Scfd2, Sec1 family domain-containing protein 2 in Mus musculus

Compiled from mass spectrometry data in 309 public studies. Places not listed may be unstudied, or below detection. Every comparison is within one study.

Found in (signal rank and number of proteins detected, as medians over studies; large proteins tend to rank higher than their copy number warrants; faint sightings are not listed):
- lacrimal gland: rank 240 of 1500 (1 study)
- MII oocytes: rank 1100 of 5200 (3 studies, 1000 to 2100)
- Paneth cells: rank 1000 of 4600 (1 study)
- colon epithelium (Mus musculus with Citrobacter rodentium): rank 1200 of 6300 (1 study)
- pancreatic islets: rank 1200 of 5900 (5 studies, 1100 to 2200)
- Paneth cells (Mus musculus with Salmonella enterica): rank 1100 of 4600 (1 study)
- pancreas: rank 1500 of 7000 (3 studies, 1200 to 1600)
- 1-cell embryo: rank 1100 of 2500 (1 study)
- 2-cell embryo: rank 1000 of 2200 (1 study)
- late 1-cell embryo: rank 1600 of 5200 (2 studies, 1200 to 2000)
- subcutaneous adipose tissue: rank 2100 of 8700 (1 study)
- KP-1 cells: rank 1400 of 3600 (1 study)
- late 2-cell embryo: rank 1600 of 5200 (2 studies, 1300 to 2000)
- 4-cell embryo: rank 1400 of 3600 (2 studies, 990 to 1900)
- oocytes and preimplantation embryos: rank 1200 of 2600 (1 study)
- visceral adipose tissue: rank 2300 of 8700 (1 study)
- KPK cells: rank 1500 of 3700 (1 study)
- heart left ventricle: rank 1800 of 5000 (1 study)
- full-grown oocytes: rank 1500 of 3200 (2 studies, 1000 to 1900)
- B16-F10 cells: rank 2300 of 7400 (1 study)
- oocytes: rank 1600 of 3600 (5 studies, 260 to 3100)
- dorsal root ganglion: rank 2500 of 7900 (3 studies, 1500 to 3700)
- ML-1 cells: rank 2400 of 7000 (1 study)
- MIN6 cells: rank 2100 of 5600 (2 studies, 1300 to 3000)
- nucleus accumbens: rank 2100 of 5400 (1 study)
- reticulocytes: rank 1400 of 2500 (1 study)
- 8-cell embryo: rank 1800 of 3900 (2 studies, 1300 to 2300)
- round spermatids: rank 2500 of 7000 (1 study)
- lung fibroblasts: rank 2500 of 7100 (1 study)
- lung adenocarcinoma cells: rank 2200 of 5500 (1 study)
- 3T3-L1 adipocytes: rank 1700 of 3000 (1 study)
- hepatocytes: rank 2600 of 7100 (2 studies, 2300 to 2800)
- epididymal white adipose tissue: rank 2400 of 6200 (3 studies, 2400 to 2500)
- podocytes: rank 2700 of 7400 (1 study)
- spermatogonia: rank 2600 of 7300 (1 study)
- submandibular gland: rank 2000 of 3900 (1 study)
- GT1-7 cells: rank 1900 of 3700 (1 study)
- glomeruli: rank 3200 of 9700 (1 study)
- liver endothelial cells: rank 2100 of 4100 (1 study)
- Th17 cells: rank 2600 of 6000 (1 study)
- small intestine epithelium: rank 2300 of 4900 (1 study)
- gonadal white adipocytes: rank 2900 of 7600 (1 study)
- spermatocytes: rank 2800 of 7000 (1 study)
- activated B cells: rank 3000 of 7800 (2 studies, 2900 to 3100)
- jejunum: rank 2900 of 7600 (2 studies, 1500 to 4400)
- mini-oocytes: rank 2600 of 6000 (1 study)
- fibroblasts: rank 2700 of 6400 (2 studies, 2500 to 2900)
- adipose tissue: rank 2700 of 6500 (1 study)
- gastruloids: rank 2200 of 4400 (1 study)
- cytotoxic T cells: rank 2800 of 6600 (5 studies, 1900 to 3200)
- embryo head: rank 2900 of 7400 (1 study)
- astrocytes: rank 2900 of 6800 (2 studies, 2600 to 3100)
- sublingual gland: rank 2200 of 3900 (1 study)
- intestinal epithelial cells: rank 3000 of 7300 (1 study)
- cardiomyocytes: rank 2700 of 5800 (2 studies, 2200 to 3200)
- liver sinusoidal endothelial cells: rank 2900 of 6500 (1 study)
- forebrain: rank 3100 of 7600 (1 study)
- heart: rank 2700 of 5700 (6 studies, 1000 to 3500)
- sperm: rank 2500 of 4600 (2 studies, 2000 to 3000)
- testis: rank 3000 of 6600 (6 studies, 2300 to 5400)
- colon epithelial cells: rank 2600 of 4700 (5 studies, 2000 to 2800)
- dentate gyrus: rank 2600 of 4700 (1 study)
- ileum: rank 2900 of 6100 (1 study)
- pancreatic epithelial cells: rank 2700 of 5400 (1 study)
- CLU177 cells: rank 2400 of 4100 (1 study)
- liver: rank 2900 of 5700 (49 studies, middle half 2500 to 3200)
- Neuro-2a cells: rank 3200 of 7200 (2 studies, 3000 to 3400)
- BV-2 cells: rank 3200 of 7100 (2 studies, 2500 to 3900)
- blood progenitor cells: rank 3400 of 8300 (1 study)
- alveolar macrophages: rank 2400 of 4000 (1 study)
- brown adipose tissue: rank 3000 of 6100 (3 studies, 2800 to 3200)
- Ba/F3 cells: rank 2800 of 5300 (2 studies, 2700 to 2900)
- gonadal adipose tissue: rank 3100 of 6400 (1 study)
- subcutaneous white adipose tissue: rank 3300 of 7100 (2 studies, 3000 to 3600)
- B cells: rank 3300 of 6800 (2 studies, 3100 to 3400)
- proximal colon: rank 3100 of 5900 (1 study)
- cortex: rank 3300 of 6700 (1 study)
- thymus: rank 3600 of 7900 (2 studies, 3200 to 4000)
- embryonic stem cells: rank 3300 of 6800 (9 studies, middle half 3100 to 3600)
- NIH-3T3 cells: rank 3400 of 6800 (3 studies, 2400 to 4500)
- nucleus pulposus: rank 2700 of 4300 (1 study)
- soleus muscle: rank 2900 of 5000 (3 studies, 2300 to 3300)
- pericytes: rank 2900 of 5000 (1 study)
- distal colon: rank 3200 of 6000 (1 study)
- hippocampal CA pyramidal cell layer: rank 2500 of 3800 (1 study)
- CD8+ T cells: rank 3400 of 6800 (9 studies, middle half 3300 to 4000)
- neocortex: rank 3000 of 5100 (1 study)
- mIMCD3 cells: rank 3100 of 5400 (1 study)
- peritoneal macrophages: rank 3500 of 6800 (1 study)
- brain endothelial cells: rank 3400 of 6400 (2 studies, 2900 to 3800)
- hippocampal neurons: rank 3600 of 7300 (2 studies, 3500 to 3800)
- splenic red pulp macrophages: rank 3400 of 6400 (1 study)
- lung neutrophils: rank 2800 of 4200 (1 study)
- preCFU-E bone marrow progenitors: rank 2800 of 4400 (1 study)
- γδT17 cells: rank 3400 of 6100 (1 study)
- retina: rank 3700 of 7300 (1 study)
- colon: rank 4100 of 8800 (3 studies, 3200 to 4700)
- thoracic aorta: rank 3800 of 7900 (1 study)
- LM3 cells: rank 3300 of 5800 (1 study)
- midbrain: rank 3100 of 5100 (1 study)
- spinal cord neural stem cells: rank 3200 of 5400 (1 study)
- spleen: rank 3900 of 8100 (7 studies, 3700 to 5000)
- bEnd.3 cells: rank 3200 of 5300 (2 studies, 3000 to 3400)
- spleen B cells: rank 3400 of 5900 (2 studies, 3300 to 3400)
- C2C12 cells: rank 3700 of 7200 (1 study)
- gastric epithelial cells: rank 2900 of 4400 (1 study)
- LLC cells: rank 3300 of 5500 (1 study)
- neuroblastoma tumor: rank 4000 of 8200 (2 studies, 3600 to 4400)
- hippocampus: rank 3600 of 6700 (11 studies, middle half 3000 to 4000)
- cerebral cortex: rank 3700 of 7000 (5 studies, 2200 to 4300)
- cortical neurons: rank 3700 of 6900 (3 studies, 3000 to 3800)
- AML cells: rank 3400 of 5600 (1 study)
- ovary: rank 4000 of 7900 (1 study)
- cerebellum: rank 3500 of 6000 (3 studies, 1900 to 4100)
- liver-recruited macrophages: rank 3100 of 4600 (1 study)
- embryonic fibroblasts: rank 3800 of 6900 (12 studies, middle half 3400 to 4000)
- MEF cells: rank 3300 of 5100 (1 study)
- hypothalamus: rank 3800 of 6700 (4 studies, 3700 to 4400)
- striatum: rank 4100 of 7800 (3 studies, 3200 to 4500)
- activated splenocytes: rank 3300 of 5000 (1 study)
- preosteoclasts: rank 3500 of 5600 (1 study)
- spinal cord stem cell cultures: rank 3300 of 4900 (1 study)
- small intestine: rank 3600 of 6000 (2 studies, 3600 to 3700)
- MutuDC cells: rank 3800 of 6400 (1 study)
- CD4+ T cells: rank 4000 of 7100 (5 studies, 3400 to 4900)
- primary neurons: rank 4500 of 9200 (1 study)
- sciatic nerve: rank 4000 of 7000 (3 studies, 3600 to 4300)
- spinal cord macrophages: rank 4300 of 8400 (1 study)
- kidney tubules: rank 3900 of 6600 (1 study)
- stomach: rank 4200 of 7700 (3 studies, 3500 to 4800)
- brain: rank 4000 of 6700 (19 studies, middle half 3200 to 4400)
- kidney glomerulus: rank 4500 of 8800 (1 study)
- lung: rank 4100 of 7000 (9 studies, middle half 3400 to 4600)
- T cells: rank 4000 of 6800 (2 studies, 3800 to 4200)
- tenocytes: rank 3800 of 6200 (1 study)
- posterior presomitic mesoderm: rank 4300 of 7800 (1 study)
- microglia: rank 4100 of 6800 (2 studies, 3900 to 4300)
- iKras PDAC cells: rank 3500 of 5100 (1 study)
- lung tumor: rank 3700 of 5500 (1 study)
- skin fibroblasts: rank 3600 of 5400 (1 study)
- somites: rank 4300 of 7500 (1 study)
- thalamus: rank 4700 of 8800 (1 study)
- bone marrow-derived macrophages: rank 4300 of 7100 (4 studies, 4100 to 4400)
- kidney: rank 4400 of 7400 (7 studies, 2400 to 5600)
- Th2 cells: rank 4300 of 7200 (2 studies, 3900 to 4600)
- E0771 cells: rank 4000 of 6000 (1 study)
- IMG microglial cells: rank 4500 of 7700 (2 studies, 4200 to 4800)
- immortalized bone marrow-derived macrophages: rank 4100 of 6300 (1 study)
- anterior presomitic mesoderm: rank 4500 of 7500 (1 study)
- paw skin: rank 4300 of 6900 (2 studies, 4200 to 4400)
- intestine: rank 4600 of 7800 (2 studies, 3900 to 5300)
- diaphragm: rank 4100 of 6100 (1 study)
- head: rank 4000 of 5800 (1 study)
- bone marrow: rank 4600 of 7600 (2 studies, 4100 to 5100)
- hematopoietic progenitor cells: rank 4300 of 6600 (1 study)
- pelvis: rank 4100 of 6100 (1 study)
- forearm bone: rank 4300 of 6400 (1 study)
- lymph node T cells: rank 4500 of 7000 (1 study)
- pluripotent stem cells: rank 4600 of 7000 (1 study)
- Hepa 1-6 cells: rank 4800 of 7800 (1 study)
- hepatoma cells: rank 5400 of 8600 (1 study)
- large intestine: rank 5000 of 7300 (1 study)

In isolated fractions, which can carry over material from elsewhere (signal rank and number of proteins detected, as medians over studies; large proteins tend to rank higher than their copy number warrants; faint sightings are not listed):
- bone marrow, membranes: rank 2100 of 8900 (1 study)

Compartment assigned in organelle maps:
- endoplasmic reticulum and golgi apparatus: E14TG2a cells
- endoplasmic reticulum: cortical neurons

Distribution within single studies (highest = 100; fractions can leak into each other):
- 4-cell embryo 100, late 2-cell embryo 93, late 1-cell embryo 92, MII oocytes 85, down to blastocyst 28
- BV-2 cells 100, cultured microglia 39, microglia 34
- dorsal root ganglion 100, dorsal spinal cord 87, sciatic nerve 52, paw skin 40
- fractions of neural stem cells: whole 100, nucleus 92, cytosol 42

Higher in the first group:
- whole aorta of Srf-floxed mice treated with tamoxifen | smooth muscle Srf knockout vs Cre-negative control | 1.6-fold (n=6)
- CD19+ B cells sorted from lymph nodes of adult C57BL/6 mice | LPS and IL-4 (24 h) vs naive | 1.5-fold (n=3)
- splenic CD23+ B cells from mice, purified and stimulated in vitro | TLR9 ligand added vs none, in Rock1 knockout B cells stimulated with anti-IgM and anti-CD40 | 1.3-fold (n=4)
- EpCAM+ colonic epithelial cells sorted from distal colon of C57BL/6 mice | wild-type C. rodentium-attached cells (6 dpi) vs uninfected | 1.4-fold (n=3)
- EpCAM+ colonic epithelial cells sorted from distal colon of C57BL/6 mice | CRM12 C. rodentium-attached cells (6 dpi) vs uninfected | 1.4-fold (n=3)
- mouse embryonic fibroblasts and early iPSC colonies during reprogramming with Yamanaka factors | CYLD-deficient vs wild-type, day 3 of reprogramming | 1.6-fold (n=3)
- immortalized mouse embryonic fibroblasts | Clpp knockout vs control, both with non-targeting siRNA | quantified only in CLPP KO (n=3)
- immortalized mouse embryonic fibroblasts | Clpp knockout plus Lonp1 knockdown vs control | quantified only in CLPP KO + LONP1 KD (n=3)
- heart of young mice | cardiac-specific Cox10 knockout vs wild type | 1.6-fold (n=5)
- NP-40 soluble fraction of left ventricles of 14-17 week old mice | Rbm20 P635L knock-in vs wild type | 1.4-fold (n=6)
- NP-40 soluble fraction of left ventricles of 14-17 week old mice | Rbm20 R636Q knock-in vs wild type | 1.6-fold (n=6)
- Slc33a1 knockout KPK mouse lung cancer cells | Slc33a1 knockout with empty vector vs Slc33a1 cDNA add-back | 1.3-fold (n=3)
- cytoplasmic fraction of livers from 3-month-old C57BL/6 mice | hepatocyte-specific Atg7 knockout vs control | 1.7-fold
- cytoplasmic fraction of livers from 3-month-old C57BL/6 mice | hepatocyte Atg7 knockout with p62 S351A vs control | 1.5-fold
- cytoplasmic fraction of livers from 3-month-old C57BL/6 mice | hepatocyte Atg7 knockout with p62 T352A vs control | 1.6-fold
- sorted male germ cells from mouse testis | zygotene vs leptotene spermatocytes | 1.8-fold (n=3)

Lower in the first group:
- blastocysts from C57BL/6J female x PWK/PhJ male mice, cultured in vitro from 8-cell embryos vs full-grown oocytes of C57BL/6J female mice | blastocyst vs full-grown oocyte | 10-fold (n=2)
- mouse embryonic fibroblasts and early iPSC colonies during reprogramming with Yamanaka factors | day 3 vs day 0 of reprogramming, CYLD-deficient | 2.1-fold (n=3)
- mouse embryonic stem cells (E14TG2a) differentiated towards epiblast-like cells | 72 h of epiblast-like cell induction vs untreated | 2-fold (n=4)
- epididymal visceral white adipose tissue of mice | 4 weeks high-fat diet then 4 weeks chow vs 8 weeks regular chow | 4.2-fold (n=5)
- kidney of adult male C57Bl6 mice | 30% caloric restriction vs ad libitum feeding, both with vehicle | quantified only in ad libitum (n=5)
- oocyte-like cells (mini-oocytes) induced in culture from mouse embryonic stem cells vs fully grown oocytes collected from ovaries of mice | 4F mini-oocytes (day 21) vs in vivo fully grown oocytes | 1.6-fold (n=3)
- oocyte-like cells (mini-oocytes) induced in culture from mouse embryonic stem cells vs fully grown oocytes collected from ovaries of mice | 8F mini-oocytes (day 21) vs in vivo fully grown oocytes | 1.5-fold (n=3)

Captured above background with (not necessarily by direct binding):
- streptavidin pull-downs of biotin-tetrazine clicked proteins from mouse DC2.4 dendritic cells | 10 µM sterculic acid vs vehicle, both after 100 ng/mL LPS for 24 h | quantified only in sterculic acid + LPS (n=3)
- streptavidin pull-downs from L3-L5 dorsal root ganglia of adult mice fed biotin water | Advillin-Cre TurboID vs Cre-negative control, both given biotin water | 5.3-fold (n=8)
- pull-downs with avidin beads from mouse liver lysate | RACK2 pull-down vs beads without RACK2, both with 10 uM KIKIC peptide | 2-fold (n=2)

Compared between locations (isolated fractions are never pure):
- extracellular vesicles from mouse 4T1 breast cancer cells | MoVes vs small EVs | 2.8-fold higher (n=3)
- Mus musculus nuclear extract | kidney vs liver, ZT4 | 1.5-fold lower (n=3)
- Mus musculus nuclear extract | kidney vs liver, ZT7 | 1.6-fold lower (n=3)
- Mus musculus | liver vs brain | 1.3-fold higher (n=2)